Title: Ribonucleases P/MRP protein subunit POP8 (POP8) in Saccharomyces cerevisiae

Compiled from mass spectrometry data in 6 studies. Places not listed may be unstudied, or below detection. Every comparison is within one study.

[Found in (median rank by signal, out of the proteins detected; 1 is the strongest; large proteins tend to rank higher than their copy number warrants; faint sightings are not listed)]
* cultured cells; rank 2700 of 4200 (3 studies, 2300 to 2700)

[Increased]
* Saccharomyces cerevisiae cells | 2 h recovery vs YPE growth, wild type | 2.2x (n=3)

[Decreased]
* wild-type Saccharomyces cerevisiae cells grown in SCD medium | tunicamycin (4 h) vs untreated | 1.5x (n=4)
* soluble fraction of Saccharomyces cerevisiae cultures | 46 °C for 10 min vs 25 °C | 5.6x (n=3)
* soluble fraction of Saccharomyces cerevisiae cultures | 46 °C for 30 min vs 25 °C | 8.6x (n=3)